**TGGT1_263080 Uncharacterized protein, Toxoplasma gondii**

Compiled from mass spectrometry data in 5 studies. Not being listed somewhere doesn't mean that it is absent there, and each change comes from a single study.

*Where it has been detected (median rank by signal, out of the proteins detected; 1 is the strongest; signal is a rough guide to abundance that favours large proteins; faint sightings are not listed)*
* tachyzoites | no. 650 of 4400 (3 studies, 650 to 890)
* cultured cells | no. 680 of 2600 (1 study)

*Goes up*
* cultured human cells | Toxoplasma gondii infection vs uninfected | quantified only in infected (n=6)